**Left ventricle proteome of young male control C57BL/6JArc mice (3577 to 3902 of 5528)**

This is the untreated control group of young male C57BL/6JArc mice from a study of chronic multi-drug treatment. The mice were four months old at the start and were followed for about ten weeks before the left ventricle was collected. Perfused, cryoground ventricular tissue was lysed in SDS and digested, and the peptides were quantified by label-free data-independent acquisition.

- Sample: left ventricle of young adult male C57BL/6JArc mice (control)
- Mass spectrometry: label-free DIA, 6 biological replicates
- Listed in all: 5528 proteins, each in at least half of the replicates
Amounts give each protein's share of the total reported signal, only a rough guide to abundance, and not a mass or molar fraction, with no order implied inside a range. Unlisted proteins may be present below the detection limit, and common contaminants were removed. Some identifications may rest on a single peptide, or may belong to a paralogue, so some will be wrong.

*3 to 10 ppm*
gene	accession	protein name
Aaas	P58742	Aladin
Abcc4	E9Q236	ATP-binding cassette sub-family C member 4
Abi1	Q8CBW3	Abl interactor 1
Acbd5	Q5XG73	Acyl-CoA-binding domain-containing protein 5
Actr3b	Q641P0	Actin-related protein 3B
Adgre5	Q9Z0M6	Adhesion G protein-coupled receptor E5
Adss2	P46664	Adenylosuccinate synthetase isozyme 2
Agpat5	Q9D1E8	1-acyl-sn-glycerol-3-phosphate acyltransferase epsilon
Ahsa2	Q8N9S3	Activator of 90 kDa heat shock protein ATPase homolog 2
Aig1	Q9D8B1	Androgen-induced gene 1 protein
Alg3	Q8K2A8	Dol-P-Man:Man(5)GlcNAc(2)-PP-Dol alpha-1,3-mannosyltransferase
Alpk2	Q91ZB0	Alpha-protein kinase 2
Anapc7	Q9WVM3	Anaphase-promoting complex subunit 7
Ankfy1	Q810B6	Rabankyrin-5
Ano10	Q8BH79	Anoctamin-10
Ap3m1	Q9JKC8	AP-3 complex subunit mu-1
Araf	P04627	Serine/threonine-protein kinase A-Raf
Arg1	Q61176	Arginase-1
Arhgap17	Q3UIA2	Rho GTPase-activating protein 17
Arhgap35	Q91YM2	Rho GTPase-activating protein 35
Arhgef10l	A2AWP8	Rho guanine nucleotide exchange factor 10-like protein
Arhgef2	Q60875	Rho guanine nucleotide exchange factor 2
Arih2	Q9Z1K6	E3 ubiquitin-protein ligase ARIH2
Armc8	Q9DBR3	Armadillo repeat-containing protein 8
Ate1	Q9Z2A5	Arginyl-tRNA--protein transferase 1
Atg10	Q8R1P4	Ubiquitin-like-conjugating enzyme ATG10
Atg3	Q9CPX6	Ubiquitin-like-conjugating enzyme ATG3
Atl3	Q91YH5	Atlastin-3
Atp11a	P98197	Phospholipid-transporting ATPase IH
Atp6v0c	P63082	V-type proton ATPase 16 kDa proteolipid subunit c
Atp6v1h	Q8BVE3	V-type proton ATPase subunit H
Atp9a	O70228	Probable phospholipid-transporting ATPase IIA
B4gat1	Q8BWP8	Beta-1,4-glucuronyltransferase 1
Bad	Q61337	Bcl2-associated agonist of cell death
Bag5	Q8CI32	BAG family molecular chaperone regulator 5
Bax	Q07813	Apoptosis regulator BAX
Bcl7c	O08664	B-cell CLL/lymphoma 7 protein family member C
Bet1	O35623	BET1 homolog
Birc6	O88738	Dual E2 ubiquitin-conjugating enzyme/E3 ubiquitin-protein ligase BIRC6
Borcs5	Q9D920	BLOC-1-related complex subunit 5
Brcc3	P46737	Lys-63-specific deubiquitinase BRCC36
Ca8	P28651	Carbonic anhydrase-related protein
Cabs1	Q8C633	Calcium-binding and spermatid-specific protein 1
Cask	O70589	Peripheral plasma membrane protein CASK
Cd99l2	Q8BIF0	CD99 antigen-like protein 2
Cdc37l1	Q9CZP7	Hsp90 co-chaperone Cdc37-like 1
Cdc5l	Q6A068	Cell division cycle 5-like protein
Cdkn1b	P46414	Cyclin-dependent kinase inhibitor 1B
Cep70	Q6IQY5	Centrosomal protein of 70 kDa
Cfap251	E9Q743	Cilia- and flagella-associated protein 251
Chchd5	Q9CQP3	Coiled-coil-helix-coiled-coil-helix domain-containing protein 5
Chmp6	P0C0A3	Charged multivesicular body protein 6
Ciao2b	Q9D187	Cytosolic iron-sulfur assembly component 2B
Clec3b	P43025	Tetranectin
Cnih4	Q9CX13	Protein cornichon homolog 4
Cnot1	Q6ZQ08	CCR4-NOT transcription complex subunit 1
Coa5	Q99M07	Cytochrome c oxidase assembly factor 5
Cog4	Q8R1U1	Conserved oligomeric Golgi complex subunit 4
Colgalt1	Q8K297	Procollagen galactosyltransferase 1
Commd9	Q8K2Q0	COMM domain-containing protein 9
Copz2	Q9JHH9	Coatomer subunit zeta-2
Coq8b	Q566J8	Atypical kinase COQ8B, mitochondrial
Corin	Q9Z319	Atrial natriuretic peptide-converting enzyme
Cox4i2	Q91W29	Cytochrome c oxidase subunit 4 isoform 2, mitochondrial
Creld1	Q91XD7	Protein disulfide isomerase Creld1
Csdc2	Q91YQ3	Cold shock domain-containing protein C2
Csnk1e	Q9JMK2	Casein kinase I isoform epsilon
Cstf2	Q8BIQ5	Cleavage stimulation factor subunit 2
Ctdnep1	Q3TP92	CTD nuclear envelope phosphatase 1
Ctsl	P06797	Procathepsin L
Ctss	O70370	Cathepsin S
Cyp20a1	Q8BKE6	Cytochrome P450 20A1
D2hgdh	Q8CIM3	D-2-hydroxyglutarate dehydrogenase, mitochondrial
Dab2	P98078	Disabled homolog 2
Dctpp1	Q9QY93	dCTP pyrophosphatase 1
Ddrgk1	Q80WW9	DDRGK domain-containing protein 1
Ddx3y	Q62095	ATP-dependent RNA helicase DDX3Y
Dhrs13	Q5SS80	Dehydrogenase/reductase SDR family member 13
Dhx29	Q6PGC1	ATP-dependent RNA helicase DHX29
Dkc1	Q9ESX5	H/ACA ribonucleoprotein complex subunit DKC1
Dnaaf5	B9EJR8	Dynein axonemal assembly factor 5
Dnajb5	O89114	DnaJ homolog subfamily B member 5
Dnajc1	Q61712	DnaJ homolog subfamily C member 1
Dnajc4	Q9D844	DnaJ homolog subfamily C member 4
Dnajc5	P60904	DnaJ homolog subfamily C member 5
Dock1	Q8BUR4	Dedicator of cytokinesis protein 1
Dock9	Q8BIK4	Dedicator of cytokinesis protein 9
Dohh	Q99LN9	Deoxyhypusine hydroxylase
Dpm3	Q9D1Q4	Dolichol-phosphate mannosyltransferase subunit 3
Dpp8	Q80YA7	Dipeptidyl peptidase 8
Dtx3l	Q3UIR3	E3 ubiquitin-protein ligase DTX3L
Ebag9	Q9D0V7	Receptor-binding cancer antigen expressed on SiSo cells
Eefsec	Q9JHW4	Selenocysteine-specific elongation factor
Eif2b2	Q99LD9	Translation initiation factor eIF2B subunit beta
Engase	Q8BX80	Cytosolic endo-beta-N-acetylglucosaminidase
Ensa	P60840	Alpha-endosulfine
Epb41l3	Q9WV92	Band 4.1-like protein 3
Ephb4	P54761	Ephrin type-B receptor 4
Eps15	P42567	Epidermal growth factor receptor substrate 15
Ergic1	Q9DC16	Endoplasmic reticulum-Golgi intermediate compartment protein 1
Erlin1	Q91X78	Erlin-1
Ermp1	Q3UVK0	Endoplasmic reticulum metallopeptidase 1
Ero1a	Q8R180	ERO1-like protein alpha
Exoc5	Q3TPX4	Exocyst complex component 5
Exoc7	O35250	Exocyst complex component 7
Exosc8	Q9D753	Exosome complex component RRP43
Fads3	Q9JJE7	Fatty acid desaturase 3
Fam174b	Q8K064	Membrane protein FAM174B
Fbln1	Q08879	Fibulin-1
Fbp1	Q9QXD6	Fructose-1,6-bisphosphatase 1
Fcgrt	Q61559	IgG receptor FcRn large subunit p51
Fhit	O89106	Bis(5'-adenosyl)-triphosphatase
Fkbp7	O54998	Peptidyl-prolyl cis-trans isomerase FKBP7
Fkbp9	Q9Z247	Peptidyl-prolyl cis-trans isomerase FKBP9
Gabarapl2	P60521	Gamma-aminobutyric acid receptor-associated protein-like 2
Gatad2b	Q8VHR5	Transcriptional repressor p66-beta
Gbp4	A4UUI3	Guanylate-binding protein 4
Gbp7	Q91Z40	Guanylate-binding protein 7
Gca	Q8VC88	Grancalcin
Gde1	Q9JL56	Glycerophosphodiester phosphodiesterase 1
Gdpgp1	Q3TLS3	GDP-D-glucose phosphorylase 1
Ggt5	Q9Z2A9	Glutathione hydrolase 5 proenzyme
Gnb4	P29387	Guanine nucleotide-binding protein subunit beta-4
Gnpda2	Q9CRC9	Glucosamine-6-phosphate deaminase 2
Gns	Q8BFR4	N-acetylglucosamine-6-sulfatase
Gopc	Q8BH60	Golgi-associated PDZ and coiled-coil motif-containing protein
Gosr1	O88630	Golgi SNAP receptor complex member 1
Gpaa1	Q9WTK3	GPI-anchor transamidase component GPAA1
Grcc10	O35127	Protein C10
Gripap1	Q8VD04	GRIP1-associated protein 1
Gtpbp6	Q3U6U5	Putative GTP-binding protein 6
Gtpbp8	Q9CY28	GTP-binding protein 8
Hdac10	Q6P3E7	Polyamine deacetylase HDAC10
Hdac6	Q9Z2V5	Protein deacetylase HDAC6
Hdgfl2	Q3UMU9	Hepatoma-derived growth factor-related protein 2
Hif1an	Q8BLR9	Hypoxia-inducible factor 1-alpha inhibitor
Hip1	Q8VD75	Huntingtin-interacting protein 1
Hmgn5	Q9JL35	High mobility group nucleosome-binding domain-containing protein 5
Hp	Q61646	Haptoglobin
Icam1	P13597	Intercellular adhesion molecule 1
Idi1	P58044	Isopentenyl-diphosphate Delta-isomerase 1
Igtp	Q9DCE9	Immunity-related GTPase family M protein 3
Ikbkg	O88522	NF-kappa-B essential modulator
Inpp5d	Q9ES52	Phosphatidylinositol 3,4,5-trisphosphate 5-phosphatase 1
Ipo11	Q8K2V6	Importin-11
Itih5	Q8BJD1	Inter-alpha-trypsin inhibitor heavy chain H5
Jak1	P52332	Tyrosine-protein kinase JAK1
Kcnq1	P97414	Potassium voltage-gated channel subfamily KQT member 1
Kdelr1	Q99JH8	ER lumen protein-retaining receptor 1
Khk	P97328	Ketohexokinase
Kif16b	B1AVY7	Kinesin-like protein KIF16B
Kif1b	Q60575	Kinesin-like protein KIF1B
Klc4	Q9DBS5	Kinesin light chain 4
Klhl22	Q99JN2	Kelch-like protein 22
Larp4b	Q6A0A2	La-related protein 4B
Lima1	Q9ERG0	LIM domain and actin-binding protein 1
Limd1	Q9QXD8	LIM domain-containing protein 1
Lman2l	P59481	VIP36-like protein
Lmf2	Q8C3X8	Lipase maturation factor 2
Lpin1	Q91ZP3	Phosphatidate phosphatase LPIN1
Lrrc1	Q80VQ1	Leucine-rich repeat-containing protein 1
Lrrc8a	Q80WG5	Volume-regulated anion channel subunit LRRC8A
Lsm2	O35900	U6 snRNA-associated Sm-like protein LSm2
Lxn	P70202	Latexin
Mapk10	Q61831	Mitogen-activated protein kinase 10
Mapk8ip3	Q9ESN9	C-Jun-amino-terminal kinase-interacting protein 3
Masp2	Q91WP0	Mannan-binding lectin serine protease 2
Mbl2	P41317	Mannose-binding protein C
Mical3	Q8CJ19	[F-actin]-monooxygenase MICAL3
Mindy2	Q6PDI6	Ubiquitin carboxyl-terminal hydrolase MINDY-2
Mrpl51	Q9CPY1	Large ribosomal subunit protein mL51
Mup3	P04939	Major urinary protein 3
Mydgf	Q9CPT4	Myeloid-derived growth factor
Myl11	P97457	Myosin regulatory light chain 11
Naa20	P61600	N-alpha-acetyltransferase 20
Naa30	Q8CES0	N-alpha-acetyltransferase 30
Nasp	Q99MD9	Nuclear autoantigenic sperm protein
Nckap1l	Q8K1X4	Nck-associated protein 1-like
Nde1	Q9CZA6	Nuclear distribution protein nudE homolog 1
Nherf1	P70441	Na(+)/H(+) exchange regulatory cofactor NHE-RF1
Niban2	Q8R1F1	Protein Niban 2
Nipsnap3b	Q9CQE1	Protein NipSnap homolog 3B
Npc1	O35604	NPC intracellular cholesterol transporter 1
Nsdhl	Q9R1J0	Sterol-4-alpha-carboxylate 3-dehydrogenase, decarboxylating
Nt5e	Q61503	5'-nucleotidase
Nubp2	Q9R061	Cytosolic Fe-S cluster assembly factor NUBP2
Nudt17	Q9CWD3	m7GpppN-mRNA hydrolase NUDT17
Nudt21	Q9CQF3	Cleavage and polyadenylation specificity factor subunit 5
Numb	Q9QZS3	Protein numb homolog
Nup35	Q8R4R6	Nucleoporin NUP35
Ociad2	Q9D8W7	OCIA domain-containing protein 2
Osbpl11	Q8CI95	Oxysterol-binding protein-related protein 11
Osbpl8	B9EJ86	Oxysterol-binding protein-related protein 8
Osbpl9	A2A8Z1	Oxysterol-binding protein-related protein 9
Otulin	Q3UCV8	Ubiquitin thioesterase otulin
P01638	P01638	Ig kappa chain V-V region L6
Pard3	Q99NH2	Partitioning defective 3 homolog
Parp3	Q3ULW8	Protein mono-ADP-ribosyltransferase PARP3
Pbdc1	Q9D0B6	Protein PBDC1
Pds5b	Q4VA53	Sister chromatid cohesion protein PDS5 homolog B
Pelo	Q80X73	Protein pelota homolog
Penk	P22005	Proenkephalin-A
Pex10	B1AUE5	Peroxisome biogenesis factor 10
Pglyrp2	Q8VCS0	N-acetylmuramoyl-L-alanine amidase
Pgpep1	Q9ESW8	Pyroglutamyl-peptidase 1
Pigt	Q8BXQ2	GPI-anchor transamidase component PIGT
Pkia	P63248	cAMP-dependent protein kinase inhibitor alpha
Plbd2	Q3TCN2	Putative phospholipase B-like 2
Plcb3	P51432	1-phosphatidylinositol 4,5-bisphosphate phosphodiesterase beta-3
Plcg2	Q8CIH5	1-phosphatidylinositol 4,5-bisphosphate phosphodiesterase gamma-2
Plod3	Q9R0E1	Multifunctional procollagen lysine hydroxylase and glycosyltransferase LH3
Plxnd1	Q3UH93	Plexin-D1
Pnpla2	Q8BJ56	Patatin-like phospholipase domain-containing protein 2
Polr2a	P08775	DNA-directed RNA polymerase II subunit RPB1
Pqbp1	Q91VJ5	Polyglutamine-binding protein 1
Praf2	Q9JIG8	PRA1 family protein 2
Prelid2	Q0VBB0	PRELI domain-containing protein 2
Prpf6	Q91YR7	Pre-mRNA-processing factor 6
Prpsap2	Q8R574	Phosphoribosyl pyrophosphate synthase-associated protein 2
Prrc1	Q3UPH1	Protein PRRC1
Prss29	Q99MS4	Serine protease 29
Psip1	Q99JF8	PC4 and SFRS1-interacting protein
Psmd10	Q9Z2X2	26S proteasome non-ATPase regulatory subunit 10
Psmg2	Q9EST4	Proteasome assembly chaperone 2
Psph	Q99LS3	Phosphoserine phosphatase
Ptbp2	Q91Z31	Polypyrimidine tract-binding protein 2
Ptpn1	P35821	Tyrosine-protein phosphatase non-receptor type 1
Ptpn23	Q6PB44	Tyrosine-protein phosphatase non-receptor type 23
Pym1	Q8CHP5	Partner of Y14 and mago
Pyurf	Q9D1C3	Protein preY, mitochondrial
Q8BN57	Q8BN57	Protein C3orf33 homolog
Rab3gap1	Q80UJ7	Rab3 GTPase-activating protein catalytic subunit
Rab4a	P56371	Ras-related protein Rab-4A
Rabl6	Q5U3K5	Rab-like protein 6
Rae1	Q8C570	mRNA export factor
Ranbp3	Q9CT10	Ran-binding protein 3
Rbms2	Q8VC70	RNA-binding motif, single-stranded-interacting protein 2
Rcan1	Q9JHG6	Calcipressin-1
Relch	Q148V7	RAB11-binding protein RELCH
Rgl2	Q61193	Ral guanine nucleotide dissociation stimulator-like 2
Rilpl1	Q9JJC6	RILP-like protein 1
Ripor1	Q68FE6	Rho family-interacting cell polarization regulator 1
Rnf214	Q8BFU3	RING finger protein 214
Rnps1	Q99M28	RNA-binding protein with serine-rich domain 1
Rpap3	Q9D706	RNA polymerase II-associated protein 3
Rpia	P47968	Ribose-5-phosphate isomerase
Rragd	Q7TT45	Ras-related GTP-binding protein D
Rrm2b	Q6PEE3	Ribonucleoside-diphosphate reductase subunit M2 B
Rwdd1	Q9CQK7	RWD domain-containing protein 1
Rwdd4	Q9CPR1	RWD domain-containing protein 4
Ryr3	A2AGL3	Ryanodine receptor 3
S100a16	Q9D708	Protein S100-A16
Sacs	Q9JLC8	Sacsin
Samd4a	Q8CBY1	Protein Smaug homolog 1
Scyl2	Q8CFE4	SCY1-like protein 2
Sec61a2	Q9JLR1	Protein transport protein Sec61 subunit alpha isoform 2
Sec62	Q8BU14	Translocation protein SEC62
Seh1l	Q8R2U0	Nucleoporin SEH1
Selenof	Q9ERR7	Selenoprotein F
Septin10	Q8C650	Septin-10
Septin5	Q9Z2Q6	Septin-5
Serpinf1	P97298	Pigment epithelium-derived factor
Setd7	Q8VHL1	Histone-lysine N-methyltransferase SETD7
Sf3a2	Q62203	Splicing factor 3A subunit 2
Sf3b5	Q923D4	Splicing factor 3B subunit 5
Shc1	P98083	SHC-transforming protein 1
Sigmar1	O55242	Sigma non-opioid intracellular receptor 1
Slc25a1	Q8JZU2	Tricarboxylate transport protein, mitochondrial
Slc25a16	Q8C0K5	Solute carrier family 25 member 16
Slc26a6	Q8CIW6	Solute carrier family 26 member 6
Slc35e1	Q8CD26	Solute carrier family 35 member E1
Slc39a7	Q31125	Zinc transporter SLC39A7
Smad2	Q62432	Mothers against decapentaplegic homolog 2
Smu1	Q3UKJ7	WD40 repeat-containing protein SMU1
Smyd5	Q3TYX3	Protein-lysine N-trimethyltransferase SMYD5
Snrnp40	Q6PE01	U5 small nuclear ribonucleoprotein 40 kDa protein
Snrpc	Q62241	U1 small nuclear ribonucleoprotein C
Snx17	Q8BVL3	Sorting nexin-17
Sod3	O09164	Extracellular superoxide dismutase [Cu-Zn]
Sp100	O35892	Nuclear autoantigen Sp-100
Sparc	P07214	SPARC
Srp14	P16254	Signal recognition particle 14 kDa protein
St3gal5	O88829	Lactosylceramide alpha-2,3-sialyltransferase
Stard10	Q9JMD3	START domain-containing protein 10
Stat6	P52633	Signal transducer and transcription activator 6
Stau1	Q9Z108	Double-stranded RNA-binding protein Staufen homolog 1
Stbd1	Q8C7E7	Starch-binding domain-containing protein 1
Stk10	O55098	Serine/threonine-protein kinase 10
Stk38l	Q7TSE6	Serine/threonine-protein kinase 38-like
Strip2	Q8C9H6	Striatin-interacting proteins 2
Sts	P50427	Steryl-sulfatase
Stxbp1	O08599	Syntaxin-binding protein 1
Supt16h	Q920B9	FACT complex subunit SPT16
Tbc1d24	Q3UUG6	TBC1 domain family member 24
Tbcd	Q8BYA0	Tubulin-specific chaperone D
Tbl2	Q9R099	Transducin beta-like protein 2
Tcerg1	Q8CGF7	Transcription elongation regulator 1
Tex264	E9Q137	Testis-expressed protein 264 homolog
Thyn1	Q91YJ3	Thymocyte nuclear protein 1
Tmem47	Q9JJG6	Transmembrane protein 47
Tmtc3	Q8BRH0	Protein O-mannosyl-transferase TMTC3
Tmub1	Q9JMG3	Transmembrane and ubiquitin-like domain-containing protein 1
Top1mt	Q8R4U6	DNA topoisomerase I, mitochondrial
Tor1aip2	Q8BYU6	Torsin-1A-interacting protein 2
Trappc10	Q3TLI0	Trafficking protein particle complex subunit 10
Trappc12	Q8K2L8	Trafficking protein particle complex subunit 12
Trim7	Q923T7	E3 ubiquitin-protein ligase TRIM7
Trip12	G5E870	E3 ubiquitin-protein ligase TRIP12
Tsc2	Q61037	Tuberin
Tspan3	Q9QY33	Tetraspanin-3
Ttk	P35761	Dual specificity protein kinase TTK
Tubal3	Q3UX10	Tubulin alpha chain-like 3
Txndc9	Q9CQ79	Thioredoxin domain-containing protein 9
Txnl4a	P83877	Thioredoxin-like protein 4A
Uba5	Q8VE47	Ubiquitin-like modifier-activating enzyme 5
Ubap2	Q91VX2	Ubiquitin-associated protein 2
Ube2g2	P60605	Ubiquitin-conjugating enzyme E2 G2
Ube4a	E9Q735	Ubiquitin conjugation factor E4 A
Ubl3	Q9Z2M6	Ubiquitin-like protein 3
Ufsp1	Q9CZP0	Ufm1-specific protease 1
Usp19	Q3UJD6	Ubiquitin carboxyl-terminal hydrolase 19
Vkorc1l1	Q6TEK5	Vitamin K epoxide reductase complex subunit 1-like protein 1
Wdr13	Q91V09	WD repeat-containing protein 13
Wls	Q6DID7	Protein wntless homolog
Yif1a	Q91XB7	Protein YIF1A
Znf512	Q69Z99	Zinc finger protein 512